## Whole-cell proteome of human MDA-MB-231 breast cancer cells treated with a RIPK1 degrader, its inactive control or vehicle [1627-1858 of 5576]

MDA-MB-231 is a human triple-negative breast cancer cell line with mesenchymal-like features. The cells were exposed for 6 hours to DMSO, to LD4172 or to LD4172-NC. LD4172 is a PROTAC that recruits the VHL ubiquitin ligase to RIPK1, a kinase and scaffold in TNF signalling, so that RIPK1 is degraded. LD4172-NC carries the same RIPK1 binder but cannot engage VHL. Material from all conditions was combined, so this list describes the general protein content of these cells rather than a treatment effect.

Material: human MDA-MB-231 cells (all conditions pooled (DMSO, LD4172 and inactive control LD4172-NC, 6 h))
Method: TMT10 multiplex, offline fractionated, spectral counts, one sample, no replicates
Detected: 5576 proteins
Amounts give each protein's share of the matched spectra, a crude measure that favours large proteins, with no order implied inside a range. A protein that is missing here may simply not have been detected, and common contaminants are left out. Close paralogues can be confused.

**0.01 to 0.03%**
AACS, Acetoacetyl-CoA synthetase [Q86V21]
AAK1, AP2-associated protein kinase 1 [Q2M2I8]
ABCC4, ATP-binding cassette sub-family C member 4 [O15439]
ACAD8, Isobutyryl-CoA dehydrogenase, mitochondrial [Q9UKU7]
ACADM, Medium-chain specific acyl-CoA dehydrogenase, mitochondrial [P11310]
ACADS, Short-chain specific acyl-CoA dehydrogenase, mitochondrial [P16219]
ACTL6A, Actin-like protein 6A [O96019]
AJUBA, LIM domain-containing protein ajuba [Q96IF1]
AKAP11, A-kinase anchor protein 11 [Q9UKA4]
AKR1A1, Aldo-keto reductase family 1 member A1 [P14550]
ANAPC1, Anaphase-promoting complex subunit 1 [Q9H1A4]
ANK1, Ankyrin-1 [P16157]
ANKLE2, Ankyrin repeat and LEM domain-containing protein 2 [Q86XL3]
ANKS1A, Ankyrin repeat and SAM domain-containing protein 1A [Q92625]
AP1M1, AP-1 complex subunit mu-1 [Q9BXS5]
APPL1, DCC-interacting protein 13-alpha [Q9UKG1]
APPL2, DCC-interacting protein 13-beta [Q8NEU8]
ARAP1, Arf-GAP with Rho-GAP domain, ANK repeat and PH domain-containing protein 1 [Q96P48]
ARHGEF11, Rho guanine nucleotide exchange factor 11 [O15085]
ATL2, Atlastin-2 [Q8NHH9]
ATP6V1B2, V-type proton ATPase subunit B, brain isoform [P21281]
ATXN3, Ataxin-3 [P54252]
BASP1, Brain acid soluble protein 1 [P80723]
BCAM, Basal cell adhesion molecule [P50895]
BDH2, Dehydrogenase/reductase SDR family member 6 [Q9BUT1]
BZW2, eIF5-mimic protein 1 [Q9Y6E2]
CASK, Peripheral plasma membrane protein CASK [O14936]
CBR3, Carbonyl reductase [NADPH] 3 [O75828]
CCDC186, Coiled-coil domain-containing protein 186 [Q7Z3E2]
CDC42BPB, Serine/threonine-protein kinase MRCK beta [Q9Y5S2]
CEP290, Centrosomal protein of 290 kDa [O15078]
CERT1, Ceramide transfer protein [Q9Y5P4]
CHAMP1, Chromosome alignment-maintaining phosphoprotein 1 [Q96JM3]
CKAP2, Cytoskeleton-associated protein 2 [Q8WWK9]
CLIP2, CAP-Gly domain-containing linker protein 2 [Q9UDT6]
CLTB, Clathrin light chain B [P09497]
CMAS, N-acylneuraminate cytidylyltransferase [Q8NFW8]
CNPY2, Protein canopy homolog 2 [Q9Y2B0]
COG4, Conserved oligomeric Golgi complex subunit 4 [Q9H9E3]
COPS4, COP9 signalosome complex subunit 4 [Q9BT78]
COX4I1, Cytochrome c oxidase subunit 4 isoform 1, mitochondrial [P13073]
CPNE1, Copine-1 [Q99829]
CPSF3, Cleavage and polyadenylation specificity factor subunit 3 [Q9UKF6]
CRNKL1, Crooked neck-like protein 1 [Q9BZJ0]
CSTF1, Cleavage stimulation factor subunit 1 [Q05048]
CTDP1, RNA polymerase II subunit A C-terminal domain phosphatase [Q9Y5B0]
DEK, Protein DEK [P35659]
DHCR7, 7-dehydrocholesterol reductase [Q9UBM7]
DHX33, ATP-dependent RNA helicase DHX33 [Q9H6R0]
DIAPH2, Protein diaphanous homolog 2 [O60879]
DLG1, Disks large homolog 1 [Q12959]
DLG5, Disks large homolog 5 [Q8TDM6]
DNAJC2, DnaJ homolog subfamily C member 2 [Q99543]
DNASE2, Deoxyribonuclease-2-alpha [O00115]
DRAP1, Dr1-associated corepressor [Q14919]
DRG1, Developmentally-regulated GTP-binding protein 1 [Q9Y295]
EIF2A, Eukaryotic translation initiation factor 2A [Q9BY44]
EML3, Echinoderm microtubule-associated protein-like 3 [Q32P44]
ENPP1, Ectonucleotide pyrophosphatase/phosphodiesterase family member 1 [P22413]
EPB41L1, Band 4.1-like protein 1 [Q9H4G0]
EPHB4, Ephrin type-B receptor 4 [P54760]
ERCC2, General transcription and DNA repair factor IIH helicase subunit XPD [P18074]
ERCC3, General transcription and DNA repair factor IIH helicase/translocase subunit XPB [P19447]
ERLEC1, Endoplasmic reticulum lectin 1 [Q96DZ1]
ESF1, ESF1 homolog [Q9H501]
EVI5, Ecotropic viral integration site 5 protein homolog [O60447]
EXOSC6, Exosome complex component MTR3 [Q5RKV6]
FAM91A1, Protein FAM91A1 [Q658Y4]
FBN1, Fibrillin-1 [P35555]
FHOD3, FH1/FH2 domain-containing protein 3 [Q2V2M9]
FSCN1, Fascin [Q16658]
GALE, UDP-glucose 4-epimerase [Q14376]
GEMIN4, Gem-associated protein 4 [P57678]
GFPT2, Glutamine--fructose-6-phosphate aminotransferase [isomerizing] 2 [O94808]
GIT1, ARF GTPase-activating protein GIT1 [Q9Y2X7]
GLO1, Lactoylglutathione lyase [Q04760]
GLYR1, Cytokine-like nuclear factor N-PAC [Q49A26]
GNG12, Guanine nucleotide-binding protein G(I)/G(S)/G(O) subunit gamma-12 [Q9UBI6]
GNL3, Guanine nucleotide-binding protein-like 3 [Q9BVP2]
GPATCH8, G patch domain-containing protein 8 [Q9UKJ3]
HEXB, Beta-hexosaminidase subunit beta [P07686]
HNRNPAB, Heterogeneous nuclear ribonucleoprotein A/B [Q99729]
HP1BP3, Heterochromatin protein 1-binding protein 3 [Q5SSJ5]
IFI35, Interferon-induced 35 kDa protein [P80217]
IGF2BP2, Insulin-like growth factor 2 mRNA-binding protein 2 [Q9Y6M1]
IMPA1, Inositol monophosphatase 1 [P29218]
IPO11, Importin-11 [Q9UI26]
ITPR2, Inositol 1,4,5-trisphosphate-gated calcium channel ITPR2 [Q14571]
JUP, Junction plakoglobin [P14923]
KDM1A, Lysine-specific histone demethylase 1A [O60341]
KDM2A, Lysine-specific demethylase 2A [Q9Y2K7]
KNL1, Outer kinetochore KNL1 complex subunit KNL1 [Q8NG31]
LAMP1, Lysosome-associated membrane glycoprotein 1 [P11279]
LAS1L, Ribosomal biogenesis protein LAS1L [Q9Y4W2]
LEMD2, LEM domain-containing protein 2 [Q8NC56]
LEMD3, Inner nuclear membrane protein Man1 [Q9Y2U8]
LGALS8, Galectin-8 [O00214]
LRRFIP2, Leucine-rich repeat flightless-interacting protein 2 [Q9Y608]
LSG1, Large subunit GTPase 1 homolog [Q9H089]
LSR, Lipolysis-stimulated lipoprotein receptor [Q86X29]
LTV1, Protein LTV1 homolog [Q96GA3]
LUC7L3, Luc7-like protein 3 [O95232]
M6PR, Cation-dependent mannose-6-phosphate receptor [P20645]
MACO1, Macoilin [Q8N5G2]
MAGOH/MAGOHB, Protein mago nashi homolog [P61326]
MAP3K20, Mitogen-activated protein kinase kinase kinase 20 [Q9NYL2]
MAP7D1, MAP7 domain-containing protein 1 [Q3KQU3]
MCM3AP, Germinal-center associated nuclear protein [O60318]
MED12, Mediator of RNA polymerase II transcription subunit 12 [Q93074]
MFGE8, Lactadherin [Q08431]
MIDEAS, Mitotic deacetylase-associated SANT domain protein [Q6PJG2]
MIER1, Mesoderm induction early response protein 1 [Q8N108]
MMP14, Matrix metalloproteinase-14 [P50281]
MMUT, Methylmalonyl-CoA mutase, mitochondrial [P22033]
MOGS, Mannosyl-oligosaccharide glucosidase [Q13724]
MRPL37, Large ribosomal subunit protein mL37 [Q9BZE1]
MRPS5, Small ribosomal subunit protein uS5m [P82675]
MRTO4, mRNA turnover protein 4 homolog [Q9UKD2]
MTR, Methionine synthase [Q99707]
MYO1E, Unconventional myosin-Ie [Q12965]
NAA35, N-alpha-acetyltransferase 35, NatC auxiliary subunit [Q5VZE5]
NACA, Nascent polypeptide-associated complex subunit alpha, muscle-specific form [E9PAV3]
NAP1L4, Nucleosome assembly protein 1-like 4 [Q99733]
NCAPG2, Condensin-2 complex subunit G2 [Q86XI2]
NECTIN2, Nectin-2 [Q92692]
NIBAN2, Protein Niban 2 [Q96TA1]
NOL10, Nucleolar protein 10 [Q9BSC4]
NPLOC4, Nuclear protein localization protein 4 homolog [Q8TAT6]
NRP1, Neuropilin-1 [O14786]
NT5C2, Cytosolic purine 5'-nucleotidase [P49902]
NUDCD3, NudC domain-containing protein 3 [Q8IVD9]
NUP160, Nuclear pore complex protein Nup160 [Q12769]
NUSAP1, Nucleolar and spindle-associated protein 1 [Q9BXS6]
OCRL, Inositol polyphosphate 5-phosphatase OCRL [Q01968]
OXR1, Oxidation resistance protein 1 [Q8N573]
PAK2, Serine/threonine-protein kinase PAK 2 [Q13177]
PBXIP1, Pre-B-cell leukemia transcription factor-interacting protein 1 [Q96AQ6]
PDAP1, 28 kDa heat- and acid-stable phosphoprotein [Q13442]
PFDN2, Prefoldin subunit 2 [Q9UHV9]
PFKFB2, 6-phosphofructo-2-kinase/fructose-2,6-bisphosphatase 2 [O60825]
PFKL, ATP-dependent 6-phosphofructokinase, liver type [P17858]
PI4K2A, Phosphatidylinositol 4-kinase type 2-alpha [Q9BTU6]
PKP2, Plakophilin-2 [Q99959]
PNPT1, Polyribonucleotide nucleotidyltransferase 1, mitochondrial [Q8TCS8]
POLA1, DNA polymerase alpha catalytic subunit [P09884]
POLR3A, DNA-directed RNA polymerase III subunit RPC1 [O14802]
PPAT, Amidophosphoribosyltransferase [Q06203]
PPID, Peptidyl-prolyl cis-trans isomerase D [Q08752]
PPIG, Peptidyl-prolyl cis-trans isomerase G [Q13427]
PPIL1, Peptidyl-prolyl cis-trans isomerase-like 1 [Q9Y3C6]
PPIL4, Peptidyl-prolyl cis-trans isomerase-like 4 [Q8WUA2]
PPM1A, Protein phosphatase 1A [P35813]
PPP1CA, Serine/threonine-protein phosphatase PP1-alpha catalytic subunit [P62136]
PPP2R5D, Serine/threonine-protein phosphatase 2A 56 kDa regulatory subunit delta isoform [Q14738]
PRAG1, Inactive tyrosine-protein kinase PRAG1 [Q86YV5]
PRKAR1A, cAMP-dependent protein kinase type I-alpha regulatory subunit [P10644]
PSMB8, Proteasome subunit beta type-8 [P28062]
PSMD11, 26S proteasome non-ATPase regulatory subunit 11 [O00231]
PTK2, Focal adhesion kinase 1 [Q05397]
PTPN14, Tyrosine-protein phosphatase non-receptor type 14 [Q15678]
PTPRE, Receptor-type tyrosine-protein phosphatase epsilon [P23469]
QSOX1, Sulfhydryl oxidase 1 [O00391]
RAB1A, Ras-related protein Rab-1A [P62820]
RAB5C, Ras-related protein Rab-5C [P51148]
RAB6A, Ras-related protein Rab-6A [P20340]
RABEP2, Rab GTPase-binding effector protein 2 [Q9H5N1]
RACGAP1, Rac GTPase-activating protein 1 [Q9H0H5]
RAD18, E3 ubiquitin-protein ligase RAD18 [Q9NS91]
RAD21, Double-strand-break repair protein rad21 homolog [O60216]
RAN, GTP-binding nuclear protein Ran [P62826]
RB1, Retinoblastoma-associated protein [P06400]
RBBP6, E3 ubiquitin-protein ligase RBBP6 [Q7Z6E9]
RBM22, Pre-mRNA-splicing factor RBM22 [Q9NW64]
RCC1, Regulator of chromosome condensation [P18754]
RELA, Transcription factor p65 [Q04206]
RHEB, GTP-binding protein Rheb [Q15382]
RHOC, Rho-related GTP-binding protein RhoC [P08134]
RIC8A, Chaperone Ric-8A [Q9NPQ8]
RPAP3, RNA polymerase II-associated protein 3 [Q9H6T3]
RPL13A, Large ribosomal subunit protein uL13 [P40429]
RPL30, Large ribosomal subunit protein eL30 [P62888]
RPRD2, Regulation of nuclear pre-mRNA domain-containing protein 2 [Q5VT52]
RPS27, Small ribosomal subunit protein eS27 [P42677]
RPS6KA3, Ribosomal protein S6 kinase alpha-3 [P51812]
RTCA, RNA 3'-terminal phosphate cyclase [O00442]
RUFY2, RUN and FYVE domain-containing protein 2 [Q8WXA3]
SEC23A, Protein transport protein Sec23A [Q15436]
SEPTIN11, Septin-11 [Q9NVA2]
SH3GL1, Endophilin-A2 [Q99961]
SIPA1, Signal-induced proliferation-associated protein 1 [Q96FS4]
SLC25A22, Mitochondrial glutamate carrier 1 [Q9H936]
SMARCC1, SWI/SNF complex subunit SMARCC1 [Q92922]
SMC6, Structural maintenance of chromosomes protein 6 [Q96SB8]
SNRPD2, Small nuclear ribonucleoprotein Sm D2 [P62316]
SOD2, Superoxide dismutase [Mn], mitochondrial [P04179]
SP1, Transcription factor Sp1 [P08047]
SPANXB1, Sperm protein associated with the nucleus on the X chromosome B1 [Q9NS25]
STAMBP, STAM-binding protein [O95630]
STT3B, Dolichyl-diphosphooligosaccharide--protein glycosyltransferase subunit STT3B [Q8TCJ2]
STX5, Syntaxin-5 [Q13190]
SUGP2, SURP and G-patch domain-containing protein 2 [Q8IX01]
TAF4, Transcription initiation factor TFIID subunit 4 [O00268]
TCAF1, TRPM8 channel-associated factor 1 [Q9Y4C2]
TCEAL4, Transcription elongation factor A protein-like 4 [Q96EI5]
TGFBI, Transforming growth factor-beta-induced protein ig-h3 [Q15582]
TIAL1, Nucleolysin TIAR [Q01085]
TPT1, Translationally-controlled tumor protein [P13693]
TRAPPC8, Trafficking protein particle complex subunit 8 [Q9Y2L5]
TRMT6, tRNA (adenine(58)-N(1))-methyltransferase non-catalytic subunit TRM6 [Q9UJA5]
TSR1, Pre-rRNA-processing protein TSR1 homolog [Q2NL82]
TTC1, Tetratricopeptide repeat protein 1 [Q99614]
TTK, Dual specificity protein kinase TTK [P33981]
TUBG1, Tubulin gamma-1 chain [P23258]
TXLNG, Gamma-taxilin [Q9NUQ3]
TXN, Thioredoxin [P10599]
UBE2M, NEDD8-conjugating enzyme Ubc12 [P61081]
UBE4A, Ubiquitin conjugation factor E4 A [Q14139]
UBLCP1, Ubiquitin-like domain-containing CTD phosphatase 1 [Q8WVY7]
UGDH, UDP-glucose 6-dehydrogenase [O60701]
UTP15, U3 small nucleolar RNA-associated protein 15 homolog [Q8TED0]
VIPAS39, Spermatogenesis-defective protein 39 homolog [Q9H9C1]
VPS11, Vacuolar protein sorting-associated protein 11 homolog [Q9H270]
VPS13B, Intermembrane lipid transfer protein VPS13B [Q7Z7G8]
VPS33B, Vacuolar protein sorting-associated protein 33B [Q9H267]
WRNIP1, ATPase WRNIP1 [Q96S55]
XPNPEP3, Xaa-Pro aminopeptidase 3 [Q9NQH7]
YTHDC2, 3'-5' RNA helicase YTHDC2 [Q9H6S0]
YTHDF3, YTH domain-containing family protein 3 [Q7Z739]
ZC3H15, Zinc finger CCCH domain-containing protein 15 [Q8WU90]
ZC3H18, Zinc finger CCCH domain-containing protein 18 [Q86VM9]
ZC3H7A, Zinc finger CCCH domain-containing protein 7A [Q8IWR0]
ZMYND8, MYND-type zinc finger-containing chromatin reader ZMYND8 [Q9ULU4]